**Caenorhabditis elegans gfat-2 (glutamine--fructose-6-phosphate transaminase (isomerizing))**

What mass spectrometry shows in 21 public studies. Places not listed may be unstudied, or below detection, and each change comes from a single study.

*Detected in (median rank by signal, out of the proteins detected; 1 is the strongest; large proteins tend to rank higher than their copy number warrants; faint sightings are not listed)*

gonad | no. 500 of 2500 (1 study)
germline | no. 320 of 720 (1 study)
whole body | no. 880 of 4900 (6 studies, 530 to 2100)
whole organism | no. 880 of 4100 (6 studies, 570 to 1300)
whole animal | no. 1200 of 4700 (4 studies, 1000 to 2800)
young adult | no. 1700 of 5400 (1 study)
intestine | no. 1000 of 2100 (1 study)
embryo | no. 1300 of 1900 (1 study)

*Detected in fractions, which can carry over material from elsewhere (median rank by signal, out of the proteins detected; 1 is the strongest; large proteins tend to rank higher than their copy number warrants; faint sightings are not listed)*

whole animal, insoluble fraction | no. 710 of 3900 (1 study)
whole animal, polysomes | no. 780 of 2900 (1 study)

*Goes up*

cisplatin (300 ug/ml, 6 h) vs untreated — 1-day-old adult Caenorhabditis elegans wild-type worms — 2.3x (n=4)
cisplatin (300 ug/ml, 6 h) vs untreated, in sek-1 mutants — 1-day-old adult Caenorhabditis elegans sek-1 mutant worms — 1.5x (n=4)

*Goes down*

day 6 vs day 0, wild type — insoluble protein aggregates from Caenorhabditis elegans — 3.2x (n=3)
ufd-3 mutant vs wild type — whole Caenorhabditis elegans worms — 1.5x (n=3)
day 5 vs day 1 of adulthood, wild type — whole adult C. elegans worms — 1.6x (n=4)
day 15 vs day 1 of adulthood, wild type — whole adult C. elegans worms — 1.6x (n=4)
daf-2(e1370) vs wild type, both at day 15 of adulthood — whole adult C. elegans worms — 1.6x (n=4)
tif-1A RNAi vs control RNAi at adult day 12 — whole adult Caenorhabditis elegans worms fed E. coli HT115 — 2.2x (n=5)
metformin (100 mM) vs untreated, in wild-type worms — whole wild-type Caenorhabditis elegans worms grown on E. coli — 1.6x (n=3)

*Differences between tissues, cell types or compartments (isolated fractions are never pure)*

gonad vs intestine, tissue pooled from five worms — Caenorhabditis elegans — 4.8x higher (n=4)